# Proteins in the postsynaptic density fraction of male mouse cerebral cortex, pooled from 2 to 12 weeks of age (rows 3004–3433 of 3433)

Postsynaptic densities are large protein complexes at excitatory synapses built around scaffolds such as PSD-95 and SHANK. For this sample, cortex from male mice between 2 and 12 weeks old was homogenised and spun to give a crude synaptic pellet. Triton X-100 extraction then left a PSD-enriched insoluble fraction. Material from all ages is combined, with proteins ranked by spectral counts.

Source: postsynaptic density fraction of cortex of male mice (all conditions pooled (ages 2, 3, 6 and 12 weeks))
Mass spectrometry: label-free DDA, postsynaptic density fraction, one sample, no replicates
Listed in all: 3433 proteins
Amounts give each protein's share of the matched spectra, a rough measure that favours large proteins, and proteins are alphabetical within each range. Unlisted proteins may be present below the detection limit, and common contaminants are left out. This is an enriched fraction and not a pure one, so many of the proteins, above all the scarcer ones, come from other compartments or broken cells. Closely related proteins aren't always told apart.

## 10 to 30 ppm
10119859 Ras homolog
10257421 centrin-2
1039737188 serine/threonine-protein kinase tousled-like 2 isoform X1
1039744369 multiple C2 and transmembrane domain-containing protein 1 isoform X1
1039746398 diacylglycerol kinase eta isoform X1
1039752656 band 4.1-like protein 3 isoform X29
1039754011 target of rapamycin complex subunit LST8 isoform X1
1039759927 tyrosine-protein kinase receptor TYRO3 isoform X1
1039763767 glycine receptor subunit beta isoform X1
1039766249 zinc finger and BTB domain-containing protein 48 isoform X1
1039766394 microtubule-actin cross-linking factor 1 isoform X3
1039766579 ERI1 exoribonuclease 3 isoform X1
1039770436 protein CASP isoform X1
1039777018 amyloid-like protein 1 isoform X1
1039789257 sorbin and SH3 domain-containing protein 2 isoform X12
1039792240 microtubule-associated protein 4 isoform X26
1066810 acyl-coenzyme A: cholesterol acyltransferase
10946870 alcohol dehydrogenase
109730745 Leucine rich repeat containing 4
110002503 Dispatched homolog 2 (Drosophila)
110347537 tetratricopeptide repeat protein 19, mitochondrial isoform 1
110625645 sortilin-related receptor precursor
11230782 tubby protein
114158672 nischarin
115270960 BAG family molecular chaperone regulator 3
11527318 calsenilin-like protein
11612509 ras-related protein Ral-B precursor
117938843 Pdap1 protein, partial
1183933 haemoglobin beta-2 chain
120538551 Rabaptin, RAB GTPase binding effector protein 1
124021003 RNA-binding protein 26
124107596 5'-AMP-activated protein kinase subunit gamma-1
124286805 complement C1q subcomponent subunit A precursor
124286839 plexin-A3 precursor
124430514 probable ATP-dependent RNA helicase DDX23
124430532 adenylate cyclase type 8 isoform 1
124517706 DNA-dependent protein kinase catalytic subunit
12832384 unnamed protein product
12842346 unnamed protein product
12842740 unnamed protein product
12844116 unnamed protein product
12845923 unnamed protein product
12845995 unnamed protein product
12846542 unnamed protein product
12847642 unnamed protein product
12852223 unnamed protein product
12854194 unnamed protein product
12856577 unnamed protein product
13124458 Phospholipase D1
132626693 mediator of DNA damage checkpoint protein 1
13277612 Anxa5 protein
13278307 Integrin alpha FG-GAP repeat containing 1
13384732 mitochondrial import receptor subunit TOM6 homolog
13385268 cytochrome b5
13385500 mitochondrial import receptor subunit TOM34 isoform b
13385904 uncharacterized protein C6orf203 homolog
13385968 tubulin polymerization-promoting protein family member 3
13386014 ER membrane protein complex subunit 4
13386062 MICOS complex subunit Mic27 isoform 1 precursor
13386442 charged multivesicular body protein 5
133922580 electrogenic sodium bicarbonate cotransporter 1 isoform a
133922603 calcium/calmodulin-dependent protein kinase kinase 1
134053929 coilin
13905236 Propionyl-Coenzyme A carboxylase, alpha polypeptide
1407782
14209671 DEAD-box corepressor DP103 alpha
145587090 cadherin-18 precursor
146325819 Protein Wiz
14764438 F-box/WD40 repeat-containing protein HOS
148368976 arf-GAP with dual PH domain-containing protein 1
148664234 potassium voltage-gated channel subfamily B member 2
148664996 tyrosyl-tRNA synthetase 2 (mitochondrial), isoform CRA_a
148665065 kelch-like 22 (Drosophila), isoform CRA_b, partial
148665529 IQ calmodulin-binding motif containing 1, isoform CRA_f, partial
148666550 ubiquitin specific peptidase 39, isoform CRA_b
148666674 Stam binding protein, isoform CRA_c, partial
148667139 DNA segment, Chr 6, Wayne State University 116, expressed, isoform CRA_d, partial
148670128 1-acylglycerol-3-phosphate O-acyltransferase 1 (lysophosphatidic acid acyltransferase, delta), isoform CRA_a
148672069 cDNA sequence BC031593, partial
148672646 trinucleotide repeat containing 6b, isoform CRA_a
148672661 Smith-Magenis syndrome chromosome region, candidate 7-like (human), isoform CRA_b, partial
148672728 eukaryotic translation initiation factor 3, subunit 6 interacting protein
148673963 mCG13192, isoform CRA_a, partial
148675233 desmuslin, isoform CRA_b
148676419 bromodomain containing 3, isoform CRA_b, partial
148677027 EPM2A (laforin) interacting protein 1, isoform CRA_b
148677878 mCG6024, isoform CRA_c
148678076 protein phosphatase 2 (formerly 2A), regulatory subunit B (PR 52), beta isoform, isoform CRA_a
148678187 mCG133388, isoform CRA_q
148679020 glutaryl-Coenzyme A dehydrogenase, isoform CRA_a, partial
148679040 transportin 2 (importin 3, karyopherin beta 2b), isoform CRA_a
148679759 mCG132921, isoform CRA_a
148680841 mCG1492, isoform CRA_d, partial
148681171 lamin B receptor, partial
148681975 neurexophilin 1, isoform CRA_a, partial
148682136 mCG146161, partial
148683377 nestin, isoform CRA_a, partial
148683794 mitochondrial rRNA methyltransferase 1 homolog (S. cerevisiae), partial
148684484 phosphoglucomutase 2-like 1, isoform CRA_d
148685716 mCG52078, isoform CRA_a
148685719 bromodomain and WD repeat domain containing 2, isoform CRA_b
148685766 acyl-Coenzyme A dehydrogenase, short/branched chain, isoform CRA_a, partial
148686781 B-cell leukemia/lymphoma 11B, isoform CRA_a, partial
148687074 mCG122828, isoform CRA_b, partial
148688054 Unc-51 like kinase 1 (C. elegans), isoform CRA_a, partial
148689397 plexin B1, isoform CRA_a
148690289
148690398 tuberous sclerosis 2, isoform CRA_e
148690467 mCG17660, isoform CRA_c, partial
148691845 RIKEN cDNA C230094A16, isoform CRA_b
148691855
148691903 transcription elongation factor A (SII)-like 5, partial
148692003 sodium channel, voltage-gated, type I, beta, isoform CRA_a, partial
148692149 eukaryotic translation initiation factor 3, subunit 12, isoform CRA_a, partial
148693469 fasciculation and elongation protein zeta 1 (zygin I)
148693919 high mobility group 20A, isoform CRA_b, partial
148695071 serine/threonine kinase 39, STE20/SPS1 homolog (yeast), isoform CRA_a, partial
148696083 erythrocyte protein band 4.2
148696861 coatomer protein complex, subunit epsilon, isoform CRA_a
148697270 plastin 3 (T-isoform), isoform CRA_b, partial
148697420
148697628 diacylglycerol O-acyltransferase 1, isoform CRA_a, partial
148698627 HECT domain containing 3, isoform CRA_a
148698677 NOL1/NOP2/Sun domain family, member 4, partial
148699324 cDNA sequence BC047219, isoform CRA_b, partial
148700024 RIKEN cDNA 1200015N20, isoform CRA_b, partial
148701969 coiled-coil domain containing 120, partial
148702152 histone deacetylase 5, isoform CRA_b, partial
148702331 mCG3218, isoform CRA_b, partial
148702793 RIKEN cDNA 2310003H01, isoform CRA_a
148703022 translocation protein 1, isoform CRA_a
148703803 protocadherin 17
148704495 fucosyltransferase 8, isoform CRA_b, partial
148704648 mitogen-activated protein kinase kinase kinase kinase 5, isoform CRA_c, partial
148704682 mCG7602, partial
148704937 synaptophysin-like protein, isoform CRA_b, partial
148705408 nuclear receptor binding protein, isoform CRA_b, partial
148705521 Huntington disease gene homolog, isoform CRA_b, partial
148706957 peroxisomal biogenesis factor 11b, isoform CRA_d, partial
148707495 laminin, gamma 1, isoform CRA_b, partial
148707599
148707631 mCG9152, isoform CRA_a, partial
148707696 small nuclear ribonucleoprotein E, isoform CRA_a, partial
148707840 coiled-coil domain containing 93, isoform CRA_b, partial
148708228 EF hand domain containing 1, isoform CRA_c, partial
148708308 calcium binding protein 39, isoform CRA_b, partial
148708559 THO complex 5, isoform CRA_b
148708798 glycine receptor, alpha 2 subunit, isoform CRA_a, partial
148709214 synuclein, beta, isoform CRA_a
148709277 RIKEN cDNA B230219D22, partial
148709933 cDNA sequence BC023055, isoform CRA_b, partial
148710185 LIM and senescent cell antigen-like domains 1, isoform CRA_b
148710252 SLIT and NTRK-like family, member 4, isoform CRA_b
148839318 structural maintenance of chromosomes flexible hinge domain-containing protein 1
14916467 72 kDa inositol polyphosphate 5-phosphatase isoform a
15029877 Ncald protein
15030028 Plasminogen activator, tissue
153792501 glutamate receptor ionotropic, delta-1 precursor
153792704 plexin-D1 precursor
15420378 betaPix-d
15489364 Small nuclear ribonucleoprotein polypeptide A'
157951598 calpain-2 catalytic subunit
15795231 cerebellum postnatal development associated protein 2
1582163 G protein-gated muscarinic K channel
15822914
158430372 Chain A, Crystal Structure Of An Ehd Atpase Involved In Membrane Remodelling
158517947 E3 ubiquitin-protein ligase DZIP3 isoform 1
158631196 peptidyl-prolyl cis-trans isomerase H isoform 2
158749553 splicing factor 3A subunit 2
158937300 translocation protein SEC63 homolog
160298168 protein NipSnap homolog 2
160298211 prosaposin receptor GPR37 precursor
161353502 serpin H1 precursor
161484610 ectonucleoside triphosphate diphosphohydrolase 2 precursor
16307455 Arpc1b protein
164698472 PDZ domain-containing protein 8
165377173 serine/arginine-rich splicing factor 4
16551146
166197652 nuclear distribution protein nudE homolog 1 isoform a
166706891 transcription factor 20 isoform a
16716475 ATP-dependent RNA helicase DDX50
171543858 hydroxymethylglutaryl-CoA lyase, mitochondrial precursor
171906571 jouberin isoform 1
172072615 N-alpha-acetyltransferase 35, NatC auxiliary subunit
18129622 BMP-2-inducible protein kinase
18204091 Methylcrotonoyl-Coenzyme A carboxylase 1 (alpha)
18204496 Cox15 protein, partial
18256022 Signal recognition particle receptor ('docking protein')
18381019 Fatty acid desaturase 1
186287294 protein zyg-11 homolog B
187954371 SAPS domain family, member 1
188219535 probable tubulin polyglutamylase TTLL1
18875400 KH domain-containing, RNA-binding, signal transduction-associated protein 2
190014629 taperin
19526956 ER membrane protein complex subunit 7 precursor
19527310 peptidyl-prolyl cis-trans isomerase F, mitochondrial precursor
19527352 nurim
197333876 versican core protein isoform 2 precursor
19745144 cyclic AMP-responsive element-binding protein 1 isoform B
199559777 serine/threonine-protein phosphatase 5
20270208 activating signal cointegrator 1 complex subunit 2
20809771 YTH domain family 2
20975756 leucine-rich glioma inactivated protein 4
21311891 transmembrane protein 43
21312518 mitochondrial tRNA-specific 2-thiouridylase 1
21312520 dihydropteridine reductase
21312550 solute carrier family 25 member 35
21312760 protein S100-A16
21313588 small glutamine-rich tetratricopeptide repeat-containing protein alpha
21314832 UTP--glucose-1-phosphate uridylyltransferase isoform 1
21326440 ZW10 interactor
213972562 leucine-rich repeat and fibronectin type III domain-containing protein 1 isoform 1 precursor
21450053 protein FAM49B
21450331 seizure 6-like protein 2 isoform 1 precursor
21450635 small membrane A-kinase anchor protein
21536222 40S ribosomal protein S21
21687035 brain and acute leukemia cytoplasmic protein isoform 1-6-8
21699066 DCC-interacting protein 13-alpha
21699068 presequence protease, mitochondrial precursor
21703762 eukaryotic translation initiation factor 3 subunit M
21703824 glycosaminoglycan xylosylkinase
21704174 spondin-1 precursor
217272818 spermatogenesis-defective protein 39 homolog isoform a
21729749 DNA polymerase beta
218083710 chitinase domain-containing protein 1 isoform 1 precursor
219518453 Gemin5 protein
219521394 Nat12 protein
22122423 PDZ and LIM domain protein 2
22165404 acyl-coenzyme A thioesterase 11
225703058 activating signal cointegrator 1 complex subunit 3
226437587 collagen alpha-2(IV) chain precursor
227452236 5'-AMP-activated protein kinase catalytic subunit alpha-2
227496776 serine/threonine-protein kinase A-Raf isoform 2
227497256 pre-mRNA-splicing factor 38A
22779864 cdc42 effector protein 2
22902383 Rraga protein, partial
23346575 netrin receptor UNC5D precursor
237858757 small VCP/p97-interacting protein
239051067 cullin-5 isoform 1
23956144 VPS10 domain-containing receptor SorCS3 precursor
239985608 DNA polymerase subunit gamma-2, mitochondrial
242332492 ADP-ribosylation factor-like protein 10
24418876 protein FAM210A
253314408 protein SZT2
254281282 anaphase-promoting complex subunit 7
257196183 poly(U)-binding-splicing factor PUF60 isoform a
261278094 hyperpolarization-activated cation channel 2
26325944 unnamed protein product
26327545 unnamed protein product
26346176 unnamed protein product
26352866 unnamed protein product
26353846 unnamed protein product
26354406 unnamed protein product
26553441 CCR4-NOT transcription complex subunit 11
268837281 nucleus accumbens-associated protein 1
270309140 nucleoprotein TPR
27312023 CKLF-like MARVEL transmembrane domain-containing protein 4
27369527 CDKN2A-interacting protein
27370492 F-box/LRR-repeat protein 4
27754054 dephospho-CoA kinase domain-containing protein
28076933 cytochrome c oxidase assembly factor 7
28436800 Ppp3cc protein, partial
28892951 transmembrane protein 198
28972031 mKIAA0010 protein
29126243 UPF0705 protein C11orf49 homolog isoform 2
29467630 neuronal transmembrane protein Slitrk3
295390633 aspartyl/asparaginyl beta-hydroxylase isoform 10
29748010 zinc finger protein 238, partial
299522791 N(G),N(G)-dimethylarginine dimethylaminohydrolase 2 isoform 1
30424808 graves disease carrier protein homolog
30425252 paraneoplastic antigen Ma2 homolog
30725710 transmembrane and coiled-coil domains protein 2 isoform 1
31543799 synaptotagmin-9
31543971 synaptobrevin homolog YKT6
31560705 long-chain-fatty-acid--CoA ligase 1
318101556 type II hair keratin
31980808 eukaryotic translation initiation factor 3 subunit G
31980939 mitochondrial fission process protein 1
31980994 dnaJ homolog subfamily C member 7
31981269 glutaredoxin-3
31981859 NEDD4-binding protein 3
31982028 ras suppressor protein 1
33468929 vesicle-associated membrane protein 7 isoform 1
334849719 putative gag-pro-pol polyprotein
33563284 COP9 signalosome complex subunit 6
3378458 ganglioside-induced differentiation associated protein 3
33859809 fibrinogen beta chain preproprotein
3550240 SH3 domain-containing adapter protein
359465542 ankyrin repeat and LEM domain-containing protein 2 isoform 1
3642631 cytoskeletal beta-actin, partial
37359890 mKIAA0297 protein
37360236 mKIAA1089 protein
37360280 mKIAA1196 protein
37360378 mKIAA1427 protein
37360556 mKIAA1813 protein
401782598 disintegrin and metalloproteinase domain-containing protein 9 isoform 1 precursor
40254350 macoilin
40789289 regulator of G-protein signaling 8
429484484 peroxisomal acyl-coenzyme A oxidase 1 isoform 2
445574 K channel
46048300 WASH complex subunit strumpellin
474276 alpha-mannosidase
485601580 Chain B, Structure Of The Complex Of The Extracellular Portions Of Mouse Cd200r And Mouse Cd200
50223 precursor polypeptide (AA -25 to 228)
50489 pro-alpha-2(I) collagen
50510347 mKIAA0066 protein
50510831 mKIAA1181 protein
50511207 mKIAA1964 protein
50593518 trophinin isoform 1
51247921 Chain A, Crystal Structure Of The P14MP1 COMPLEX AT 2.15 A Resolution
51328345 Slc4a3 protein
55770848 rho GTPase-activating protein 31
568786464 Chain A, Crystal Structure Of Murine Chronophin (pyridoxal Phosphate Phosphatase) In Complex With Beryllium Trifluoride
568905885 microtubule-associated protein 2 isoform X1
568907032 raftlin-2 isoform X1
568908360 peptidyl-glycine alpha-amidating monooxygenase isoform X1
568913415 protein transport protein Sec16A isoform X1
568913696 zinc finger E-box-binding homeobox 2 isoform X1
568914012 pre-mRNA-processing factor 40 homolog A isoform X1
568914069 hamartin isoform X1
568917358 tumor protein p53-inducible protein 11 isoform X1
568920613 inositol monophosphatase 1 isoform X1
568922728 heparan sulfate 2-O-sulfotransferase 1 isoform X1
568923545 tropomyosin alpha-3 chain isoform X6
568926428 protein unc-13 homolog B isoform X5
568927567 sodium/potassium/calcium exchanger 2 isoform X2
568935667 nuclear pore complex protein Nup54 isoform X1
568936047 general vesicular transport factor p115 isoform X1
568936075 seizure 6-like protein isoform X1
568938150 rab5 GDP/GTP exchange factor isoform X1
568938514 PERQ amino acid-rich with GYF domain-containing protein 1 isoform X1
568940354 pituitary adenylate cyclase-activating polypeptide type I receptor isoform X1
568945872 zinc finger protein neuro-d4 isoform X1
568949719 integrin-linked protein kinase isoform X1
568955243 unconventional myosin-IXb isoform X1
568955967 voltage-dependent P/Q-type calcium channel subunit alpha-1A isoform X4
568958903 dolichyl-diphosphooligosaccharide--protein glycosyltransferase subunit STT3A isoform X1
568960123 ubiquitin-associated and SH3 domain-containing protein B isoform X1
568963950 T-cell activation inhibitor, mitochondrial isoform X1
568964662 pleckstrin homology domain-containing family G member 1 isoform X1
568965301 NHS-like protein 1 isoform X1
568966797 zinc finger and BTB domain-containing protein 7A isoform X2
568967848 liprin-alpha-2 isoform X30
568967987 cleavage and polyadenylation specificity factor subunit 6 isoform X1
568968382 activating signal cointegrator 1 complex subunit 1 isoform X1
568969829 inactive rhomboid protein 1 isoform X3
568970276 SH3 and PX domain-containing protein 2B isoform X1
568971983 myotubularin-related protein 4 isoform X1
568973966 rhomboid-related protein 3 isoform X1
568975405 phosphoribosyl pyrophosphate synthase-associated protein 1 isoform X1
568977815 protein TSSC1 isoform X1
568979445 phosphofurin acidic cluster sorting protein 2 isoform X1
568980080 histone-lysine N-methyltransferase setd3 isoform X2
568984573 microtubule-associated serine/threonine-protein kinase 4 isoform X7
568988894 serine-rich coiled-coil domain-containing protein 2 isoform X1
568993338 serine/threonine-protein phosphatase 6 regulatory subunit 2 isoform X1
569003561 supervillin isoform X1
569005874 serine/threonine-protein phosphatase 6 regulatory subunit 3 isoform X1
569006972 transient receptor potential cation channel subfamily M member 3 isoform X1
569007485 vesicle transport through interaction with t-SNAREs homolog 1A isoform X1
569011311 probable E3 ubiquitin-protein ligase MID2 isoform X1
58037279 RNA pseudouridylate synthase domain-containing protein 4
58037369 nucleoporin GLE1
58037395 secretory carrier-associated membrane protein 1
594542509 NTF2-related export protein 2 isoform b
597517885 galectin-8 isoform 2
60359986 mKIAA4106 protein
60359998 mKIAA4127 protein
60360120 mKIAA0327 protein
60360548 mKIAA4160 protein
60360616 mKIAA4224 protein
60593032 inositol 1,4,5-trisphosphate receptor type 2 isoform 1
61740637 neuralized-like protein 4 isoform 1
62530192 disks large-associated protein 4 isoform a
62945805 Ptpns1
6678077 SPARC precursor
6678553 vesicle-associated membrane protein 3
66792806 AFG3-like protein 1
6680091 glutamate receptor ionotropic, delta-2 precursor
6680606 keratin, type I cytoskeletal 19 isoform 1
66841385 xin actin-binding repeat-containing protein 2 isoform 1
6753022 adenylate kinase 4, mitochondrial
6754422 potassium voltage-gated channel subfamily H member 1 isoform 1
6754870 ER membrane protein complex subunit 8
6754910 nuclear migration protein nudC
6755202 proteasome subunit beta type-3
6755360 28S ribosomal protein S12, mitochondrial precursor
6755690 syntaxin-binding protein 3
6755698 surfeit locus protein 4
68448515 cell division cycle protein 16 homolog
70778812 transmembrane protein 65
70778915 moesin
70909347 cAMP and cAMP-inhibited cGMP 3',5'-cyclic phosphodiesterase 10A isoform 2
71274176 PDZ domain-containing protein 4 isoform 1
72384347 5'-AMP-activated protein kinase subunit beta-2
7242148 eukaryotic translation initiation factor 2 subunit 3, Y-linked
7304971 COP9 signalosome complex subunit 5 isoform 1
74138665 unnamed protein product
74139027 unnamed protein product
74142409 unnamed protein product
74179798 unnamed protein product
74186248 unnamed protein product
74208930 unnamed protein product
74214757 unnamed protein product
74228855 unnamed protein product
755497775 GTPase-activating protein and VPS9 domain-containing protein 1 isoform X1
755498795 potassium voltage-gated channel subfamily H member 7 isoform X1
755504127 double-stranded RNA-specific adenosine deaminase isoform X1
755507695 microtubule-actin cross-linking factor 1 isoform X7
755508335 CUB and sushi domain-containing protein 2 isoform X1
755508708 cytosolic carboxypeptidase 6 isoform X1
755509395 receptor-type tyrosine-protein phosphatase U isoform X1
755514082 nuclear receptor corepressor 2 isoform X1
755524052 7-dehydrocholesterol reductase isoform X1
755533203 SAM and SH3 domain-containing protein 1 isoform X1
755534660 CUGBP Elav-like family member 5 isoform X1
755545393 terminal uridylyltransferase 7 isoform X1
755553081 adenylate cyclase type 9 isoform X1
755559384 cullin-9 isoform X1
756761804 hepatoma-derived growth factor-related protein 2 isoform 1
7710022 B-cell lymphoma/leukemia 11A isoform 1
806776659 2-oxoisovalerate dehydrogenase subunit beta, mitochondrial isoform 1
8099667 erythroblast macrophage protein EMP
81881346 Growth hormone-regulated TBC protein 1
840087695 uncharacterized protein LOC105943584 isoform 1
85701542 galactose-3-O-sulfotransferase 3
86262157 protein MB21D2
90787451 putative gag-pol protein
9506367 ATP-binding cassette sub-family B member 10, mitochondrial precursor
9790071 fatty acid desaturase 2